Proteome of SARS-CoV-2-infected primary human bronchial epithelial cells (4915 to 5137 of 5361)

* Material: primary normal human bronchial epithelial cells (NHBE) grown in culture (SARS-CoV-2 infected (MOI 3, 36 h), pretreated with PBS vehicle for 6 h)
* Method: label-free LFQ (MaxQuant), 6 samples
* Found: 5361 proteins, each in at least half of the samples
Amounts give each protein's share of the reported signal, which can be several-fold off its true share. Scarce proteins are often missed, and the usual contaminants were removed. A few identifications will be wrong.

Ubiquitin carboxyl-terminal hydrolase 22 (USP22): 2.3 ppm; Death-inducer obliterator 1 (DIDO1): 2.3 ppm, detected in 5 of 6; RanBP-type and C3HC4-type zinc finger-containing protein 1 (RBCK1): 2.3 ppm, detected in 5 of 6; Valine--tRNA ligase, mitochondrial (VARS2): 2.3 ppm, detected in 5 of 6; V-type proton ATPase subunit C 2 (ATP6V1C2): 2.3 ppm; Serologically defined colon cancer antigen 8 (SDCCAG8): 2.3 ppm, detected in 5 of 6; Serine/threonine-protein kinase PRP4 homolog (PRP4K): 2.3 ppm, detected in 5 of 6; Zinc finger protein 330 (ZNF330): 2.3 ppm, detected in 4 of 6; Distal membrane-arm assembly complex protein 2 (DMAC2): 2.3 ppm; Adenomatous polyposis coli protein (APC): 2.3 ppm, detected in 4 of 6; Coiled-coil domain-containing protein 91 (CCDC91): 2.3 ppm, detected in 5 of 6; Peroxisomal targeting signal 1 receptor (PEX5): 2.3 ppm, detected in 5 of 6; Guanidinoacetate N-methyltransferase (GAMT): 2.3 ppm, detected in 4 of 6.
Tyrosine-protein kinase SYK (SYK): 2.3 ppm; Krueppel-like factor 16 (KLF16): 2.3 ppm, detected in 5 of 6; Epsin-3 (EPN3): 2.3 ppm; Protein yippee-like 5 (YPEL5): 2.3 ppm, detected in 4 of 6; Phosphofurin acidic cluster sorting protein 2 (PACS2): 2.3 ppm; Phosphorylase b kinase regulatory subunit alpha, skeletal muscle isoform (PHKA1): 2.3 ppm, detected in 5 of 6; 2-oxoglutarate and iron-dependent oxygenase domain-containing protein 3 (OGFOD3): 2.3 ppm; CREB-regulated transcription coactivator 2 (CRTC2): 2.3 ppm; tRNA N6-adenosine threonylcarbamoyltransferase (OSGEP): 2.3 ppm; AN1-type zinc finger protein 1 (ZFAND1): 2.3 ppm, detected in 4 of 6; Protein CUSTOS (CUSTOS): 2.3 ppm; ATP-dependent RNA helicase DDX50 (DDX50): 2.2 ppm; Microfibrillar-associated protein 2 (MFAP2): 2.2 ppm, detected in 4 of 6.
Replication factor C subunit 2 (RFC2): 2.2 ppm; Leucine-rich repeat transmembrane protein FLRT3 (FLRT3): 2.2 ppm, detected in 4 of 6; 5-aminolevulinate synthase, non-specific, mitochondrial (ALAS1): 2.2 ppm; Metaxin-3 (MTX3): 2.2 ppm; Stromal membrane-associated protein 2 (SMAP2): 2.2 ppm, detected in 5 of 6; SAP30-binding protein (SAP30BP): 2.2 ppm, detected in 4 of 6; Forkhead box protein J3 (FOXJ3): 2.2 ppm, detected in 5 of 6; Formin-binding protein 1 (FNBP1): 2.2 ppm; A-kinase anchor protein 8-like (AKAP8L): 2.2 ppm, detected in 4 of 6; TOG array regulator of axonemal microtubules protein 1 (TOGARAM1): 2.2 ppm, detected in 5 of 6; Xaa-Arg dipeptidase (PM20D2): 2.2 ppm, detected in 5 of 6; Dolichyl-diphosphooligosaccharide--protein glycosyltransferase subunit TUSC3 (TUSC3): 2.2 ppm; Numb-like protein (NUMBL): 2.2 ppm, detected in 4 of 6.
6-phosphofructo-2-kinase/fructose-2,6-bisphosphatase 4 (PFKFB4): 2.2 ppm, detected in 4 of 6; G-protein coupled receptor-associated protein LMBRD2 (LMBRD2): 2.2 ppm, detected in 5 of 6; DNA-directed RNA polymerase I subunit RPA2 (POLR1B): 2.2 ppm; EVI5-like protein (EVI5L): 2.2 ppm; Sodium-coupled neutral amino acid transporter 5 (SLC38A5): 2.2 ppm, detected in 4 of 6; Nucleoside diphosphate phosphatase ENTPD5 (ENTPD5): 2.2 ppm; SWI/SNF-related matrix-associated actin-dependent regulator of chromatin subfamily A containing DEAD/H box 1 (SMARCAD1): 2.2 ppm; Autophagy-related protein 13 (ATG13): 2.2 ppm, detected in 4 of 6; Perilipin-2 (PLIN2): 2.2 ppm, detected in 4 of 6; Leucine-rich repeat and WD repeat-containing protein 1 (LRWD1): 2.2 ppm, detected in 4 of 6; Dual specificity tyrosine-phosphorylation-regulated kinase 1A (DYRK1A): 2.1 ppm; Ubiquinol-cytochrome c reductase complex assembly factor 4 (UQCC4): 2.1 ppm; SEC14 domain and spectrin repeat-containing protein 1 (SESTD1): 2.1 ppm.
SWI/SNF-related matrix-associated actin-dependent regulator of chromatin subfamily A-like protein 1 (SMARCAL1): 2.1 ppm, detected in 4 of 6; Proteasome assembly chaperone 1 (PSMG1): 2.1 ppm; N-acetyllactosaminide beta-1,3-N-acetylglucosaminyltransferase 2 (B3GNT2): 2.1 ppm; Neurotrimin (NTM): 2.1 ppm; Katanin p60 ATPase-containing subunit A1 (KATNA1): 2.1 ppm; Cleavage and polyadenylation specificity factor subunit 4 (CPSF4): 2.1 ppm; Integrator complex subunit 1 (INTS1): 2.1 ppm; Serine dehydratase-like (SDSL): 2.1 ppm, detected in 4 of 6; Probable proline--tRNA ligase, mitochondrial (PARS2): 2.1 ppm; ADP-ribosylation factor-binding protein GGA2 (GGA2): 2.1 ppm, detected in 5 of 6; Insulin growth factor-like family member 1 (IGFL1): 2.1 ppm; DNA-directed RNA polymerase II subunit RPB7 (POLR2G): 2.1 ppm, detected in 5 of 6; Bridge-like lipid transfer protein family member 3B (BLTP3B): 2.1 ppm, detected in 5 of 6.
Clathrin heavy chain 2 (CLTCL1): 2.1 ppm; Protein FRG1 (FRG1): 2.1 ppm; Transmembrane protein 161A (TMEM161A): 2.1 ppm; Phosphatidylinositol 4,5-bisphosphate 3-kinase catalytic subunit alpha isoform (PIK3CA): 2.1 ppm; FAD-linked sulfhydryl oxidase ALR (GFER): 2.1 ppm, detected in 5 of 6; Vesicle-associated membrane protein 2 (VAMP2): 2.1 ppm, detected in 4 of 6; DDB1- and CUL4-associated factor 1 (DCAF1): 2.1 ppm, detected in 5 of 6; Tensin-3 (TNS3): 2.1 ppm, detected in 3 of 6; Pseudouridylate synthase TRUB1 (TRUB1): 2 ppm; Protein capicua homolog (CIC): 2 ppm; BICD family-like cargo adapter 2 (BICDL2): 2 ppm, detected in 4 of 6; Cyclin-dependent kinase 16 (CDK16): 2 ppm; Neutral amino acid transporter 9 (SLC38A9): 2 ppm.
Activating transcription factor 7-interacting protein 1 (ATF7IP): 2 ppm, detected in 4 of 6; Tetratricopeptide repeat protein 17 (TTC17): 2 ppm; GrpE protein homolog 2, mitochondrial (GRPEL2): 2 ppm, detected in 5 of 6; Regulator of G-protein signaling 20 (RGS20): 2 ppm, detected in 5 of 6; CXXC-type zinc finger protein 1 (CXXC1): 2 ppm; Prolyl 3-hydroxylase OGFOD1 (OGFOD1): 2 ppm; DNA excision repair protein ERCC-1 (ERCC1): 2 ppm; HEAT repeat-containing protein 3 (HEATR3): 2 ppm; 28S rRNA (uridine-N(3))-methyltransferase (SPOUT1): 2 ppm, detected in 5 of 6; Cell death regulator Aven (AVEN): 2 ppm, detected in 5 of 6; Sorting nexin-24 (SNX24): 2 ppm; Hypoxia-inducible factor 1-alpha inhibitor (HIF1AN): 2 ppm; Transmembrane protein 62 (TMEM62): 2 ppm, detected in 5 of 6.
Dehydrogenase/reductase SDR family member 11 (DHRS11): 2 ppm; Protein zyg-11 homolog B (ZYG11B): 2 ppm; G1/S-specific cyclin-D1 (CCND1): 2 ppm; Dehydrogenase/reductase SDR family member 6 (BDH2): 2 ppm; Beta-1,4-galactosyltransferase 5 (B4GALT5): 2 ppm, detected in 5 of 6; DNA excision repair protein ERCC-5 (ERCC5): 2 ppm, detected in 5 of 6; Mitogen-activated protein kinase kinase kinase kinase 3 (MAP4K3): 2 ppm, detected in 4 of 6; Mediator of RNA polymerase II transcription subunit 9 (MED9): 2 ppm; Cap-specific mRNA (nucleoside-2'-O-)-methyltransferase 1 (CMTR1): 2 ppm, detected in 5 of 6; NAD-dependent protein deacetylase sirtuin-3, mitochondrial (SIRT3): 2 ppm; Apoptotic protease-activating factor 1 (APAF1): 2 ppm, detected in 5 of 6; NEDD8 ultimate buster 1 (NUB1): 2 ppm, detected in 4 of 6; Testis-expressed protein 2 (TEX2): 2 ppm.
Malonyl-CoA-acyl carrier protein transacylase, mitochondrial (MCAT): 2 ppm; Cilia- and flagella-associated protein 36 (CFAP36): 2 ppm; Proteasome assembly chaperone 4 (PSMG4): 2 ppm; Huntingtin-interacting protein 1 (HIP1): 1.9 ppm; Transcription factor Dp-1 (TFDP1): 1.9 ppm; Phosphorylase b kinase regulatory subunit alpha, liver isoform (PHKA2): 1.9 ppm, detected in 5 of 6; Kelch-like protein 11 (KLHL11): 1.9 ppm, detected in 5 of 6; Ankyrin repeat and SOCS box protein 6 (ASB6): 1.9 ppm; SURP and G-patch domain-containing protein 1 (SUGP1): 1.9 ppm; Proteasome maturation protein (POMP): 1.9 ppm; Rap guanine nucleotide exchange factor 6 (RAPGEF6): 1.9 ppm, detected in 5 of 6; Cytochrome b5 reductase 4 (CYB5R4): 1.9 ppm, detected in 5 of 6; E3 ubiquitin-protein ligase RNF170 (RNF170): 1.9 ppm, detected in 5 of 6.
Protein DOP1B (DOP1B): 1.9 ppm, detected in 5 of 6; Transducin-like enhancer protein 1 (TLE1/TLE4/TLE2): 1.9 ppm, detected in 4 of 6; Ubiquitin thioesterase OTU1 (YOD1): 1.9 ppm, detected in 4 of 6; von Hippel-Lindau disease tumor suppressor (VHL): 1.9 ppm, detected in 5 of 6; Calcium/calmodulin-dependent protein kinase kinase 2 (CAMKK2): 1.9 ppm; Vacuolar ATPase assembly integral membrane protein VMA21 (VMA21): 1.9 ppm, detected in 5 of 6; Short-chain specific acyl-CoA dehydrogenase, mitochondrial (ACADS): 1.9 ppm; Coiled-coil domain-containing protein 137 (CCDC137): 1.9 ppm, detected in 5 of 6; NEDD4 family-interacting protein 2 (NDFIP2): 1.9 ppm, detected in 4 of 6; Pyroglutamyl-peptidase 1 (PGPEP1): 1.9 ppm; Coiled-coil domain-containing protein 8 (CCDC8): 1.9 ppm, detected in 4 of 6; C1GALT1-specific chaperone 1 (C1GALT1C1): 1.9 ppm; Atrophin-1 (ATN1): 1.9 ppm, detected in 4 of 6.
Vesicle-associated membrane protein 7 (VAMP7): 1.9 ppm; Phospholipid phosphatase 1 (PLPP1): 1.9 ppm, detected in 5 of 6; Uroporphyrinogen-III synthase (Mgu): 1.9 ppm; Heat shock 70 kDa protein 13 (HSPA13): 1.9 ppm, detected in 4 of 6; D-glucuronyl C5-epimerase (GLCE): 1.9 ppm; Neprilysin (MME): 1.8 ppm, detected in 5 of 6; HAUS augmin-like complex subunit 1 (HAUS1): 1.8 ppm; Caskin-2 (CASKIN2): 1.8 ppm; Phosphorylase b kinase gamma catalytic chain, liver/testis isoform (PHKG2): 1.8 ppm, detected in 5 of 6; Nucleolar pre-ribosomal-associated protein 1 (URB1): 1.8 ppm; Ubiquinol-cytochrome c reductase complex assembly factor 1 (UQCC1): 1.8 ppm, detected in 5 of 6; [Pyruvate dehydrogenase (acetyl-transferring)] kinase isozyme 3, mitochondrial (PDK3): 1.8 ppm, detected in 3 of 6; Metal transporter CNNM4 (CNNM4): 1.8 ppm.
Phosphatidylinositol-3,5-bisphosphate 3-phosphatase MTMR2 (MTMR2): 1.8 ppm; Phosphatidylinositol 4,5-bisphosphate 3-kinase catalytic subunit beta isoform (PIK3CB): 1.8 ppm; Mediator of RNA polymerase II transcription subunit 28 (MED28): 1.8 ppm; Lysine-rich nucleolar protein 1 (KNOP1): 1.8 ppm, detected in 5 of 6; Tubulin-specific chaperone C (TBCC): 1.8 ppm; Myelin-associated neurite-outgrowth inhibitor (FAM168B): 1.8 ppm, detected in 4 of 6; Receptor-type tyrosine-protein phosphatase alpha (PTPRA): 1.8 ppm, detected in 5 of 6; Lariat debranching enzyme (DBR1): 1.8 ppm, detected in 5 of 6; Probable RNA-binding protein 19 (RBM19): 1.8 ppm, detected in 4 of 6; N-acetylglucosamine-6-phosphate deacetylase (AMDHD2): 1.8 ppm; SH3 domain-binding protein 2 (SH3BP2): 1.8 ppm, detected in 5 of 6; ATP-dependent RNA helicase DDX19B (DDX19B): 1.8 ppm, detected in 5 of 6; Arf-GAP with Rho-GAP domain, ANK repeat and PH domain-containing protein 2 (ARAP2): 1.8 ppm.
Phosphatidylinositol 4-phosphate 5-kinase type-1 gamma (PIP5K1C): 1.8 ppm, detected in 4 of 6; Phospholipid-transporting ATPase IG (ATP11C): 1.8 ppm, detected in 5 of 6; Protein ecdysoneless homolog (ECD): 1.8 ppm; Solute carrier family 12 member 9 (SLC12A9): 1.8 ppm, detected in 5 of 6; Ubiquitin thioesterase OTUB2 (OTUB2): 1.8 ppm, detected in 3 of 6; ERBB receptor feedback inhibitor 1 (ERRFI1): 1.8 ppm; STE20-related kinase adapter protein alpha (STRADA): 1.8 ppm, detected in 5 of 6; Zinc finger MIZ domain-containing protein 2 (ZMIZ2/ZMIZ1): 1.8 ppm, detected in 5 of 6; Biorientation of chromosomes in cell division protein 1-like 1 (BOD1L1): 1.8 ppm, detected in 4 of 6; E3 ubiquitin-protein ligase synoviolin (SYVN1): 1.8 ppm, detected in 5 of 6; Cyclin-dependent kinase 7 (CDK7): 1.8 ppm, detected in 4 of 6; Large ribosomal subunit protein uL18m (MRPL18): 1.8 ppm, detected in 4 of 6; Store-operated calcium entry-associated regulatory factor (SARAF): 1.8 ppm, detected in 4 of 6.
Cullin-7 (CUL7): 1.8 ppm; Zinc finger protein 800 (ZNF800): 1.8 ppm; Class E basic helix-loop-helix protein 40 (BHLHE40/BHLHE41): 1.8 ppm, detected in 4 of 6; B-cell CLL/lymphoma 7 protein family member A (BCL7A/BCL7B): 1.8 ppm, detected in 4 of 6; Zinc finger protein 787 (ZNF787): 1.8 ppm, detected in 4 of 6; Casein kinase I isoform gamma-2 (CSNK1G2): 1.7 ppm; Actin-related protein 5 (ACTR5): 1.7 ppm; tRNA 2'-phosphotransferase 1 (TRPT1): 1.7 ppm, detected in 3 of 6; Mortality factor 4-like protein 1 (MORF4L1): 1.7 ppm, detected in 3 of 6; Serum response factor-binding protein 1 (SRFBP1): 1.7 ppm; General transcription factor 3C polypeptide 4 (GTF3C4): 1.7 ppm; Pituitary homeobox 1 (PITX1/PITX2/PITX3): 1.7 ppm, detected in 4 of 6; Ras-related protein Rap-1A (RAP1A): 1.7 ppm.
Rab proteins geranylgeranyltransferase component A 1 (CHM): 1.7 ppm, detected in 5 of 6; C-myc promoter-binding protein (DENND4A): 1.7 ppm; Nuclear cap-binding protein subunit 2 (NCBP2): 1.7 ppm, detected in 4 of 6; Nucleolar MIF4G domain-containing protein 1 (NOM1): 1.7 ppm, detected in 5 of 6; Ras association domain-containing protein 5 (RASSF5): 1.7 ppm; E3 ubiquitin-protein ligase RNF10 (RNF10): 1.7 ppm; Replication factor C subunit 3 (RFC3): 1.7 ppm, detected in 4 of 6; Calcium-activated chloride channel regulator 4 (CLCA4): 1.7 ppm; COMM domain-containing protein 6 (COMMD6): 1.7 ppm; TBC1 domain family member 13 (TBC1D13): 1.7 ppm, detected in 5 of 6; RNA/RNP complex-1-interacting phosphatase (DUSP11): 1.7 ppm, detected in 5 of 6; Ubiquitin domain-containing protein UBFD1 (UBFD1): 1.7 ppm, detected in 4 of 6; Thymidine kinase 2, mitochondrial (TK2): 1.7 ppm, detected in 4 of 6.
Zinc finger protein 148 (ZNF148): 1.7 ppm, detected in 4 of 6; U3 small nucleolar RNA-associated protein 25 homolog (UTP25): 1.7 ppm; Vacuolar-sorting protein SNF8 (SNF8): 1.7 ppm, detected in 5 of 6; SWI/SNF-related matrix-associated actin-dependent regulator of chromatin subfamily A member 2 (SMARCA2): 1.7 ppm, detected in 3 of 6; Pogo transposable element with ZNF domain (POGZ): 1.7 ppm, detected in 4 of 6; Cytochrome c oxidase assembly protein COX11, mitochondrial (COX11): 1.7 ppm, detected in 5 of 6; Prenylcysteine oxidase 1-like (PCYOX1L): 1.7 ppm, detected in 4 of 6; E3 ubiquitin-protein ligase TRIM11 (TRIM11/TRIM68): 1.7 ppm, detected in 4 of 6; Nucleus accumbens-associated protein 1 (NACC1/NACC2): 1.7 ppm, detected in 5 of 6; E3 ubiquitin-protein ligase TRIM22 (TRIM22): 1.7 ppm, detected in 4 of 6; Battenin (CLN3): 1.6 ppm; tRNA (uracil-5-)-methyltransferase homolog A (TRMT2A): 1.6 ppm, detected in 4 of 6; Zinc finger FYVE domain-containing protein 26 (ZFYVE26): 1.6 ppm, detected in 5 of 6.
Cyclin-dependent kinase 1 (CDK1): 1.6 ppm, detected in 3 of 6; C-Maf-inducing protein (CMIP): 1.6 ppm, detected in 3 of 6; PHD finger protein 14 (PHF14): 1.6 ppm, detected in 5 of 6; Ubiquitin-like modifier-activating enzyme 7 (UBA7): 1.6 ppm; V-type proton ATPase 116 kDa subunit a 2 (ATP6V0A2): 1.6 ppm; DNA-directed RNA polymerase I subunit RPA49 (POLR1E): 1.6 ppm, detected in 5 of 6; Probable helicase with zinc finger domain (HELZ): 1.6 ppm, detected in 5 of 6; Dolichyl pyrophosphate Man9GlcNAc2 alpha-1,3-glucosyltransferase (ALG6): 1.6 ppm; Testis-specific Y-encoded-like protein 1 (TSPYL1): 1.6 ppm, detected in 3 of 6; Ras-related protein Rab-3B (RAB3B): 1.6 ppm; Protein phosphatase Slingshot homolog 2 (SSH2): 1.6 ppm, detected in 4 of 6; Sphingosine-1-phosphate phosphatase 1 (SGPP1): 1.6 ppm; Arf-GAP with dual PH domain-containing protein 1 (ADAP1): 1.6 ppm, detected in 5 of 6.
UBX domain-containing protein 2A (UBXN2A): 1.6 ppm; Acidic fibroblast growth factor intracellular-binding protein (FIBP): 1.6 ppm.